# A0A0R0ID86, UDP-arabinopyranose mutase 5, Glycine max

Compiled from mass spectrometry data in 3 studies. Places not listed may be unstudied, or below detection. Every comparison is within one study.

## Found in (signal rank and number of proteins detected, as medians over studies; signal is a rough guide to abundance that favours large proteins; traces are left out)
alternative protein food — no. 1400 of 4300 (1 study)
leaf — no. 1800 of 7200 (1 study)
seed — no. 1900 of 3500 (1 study)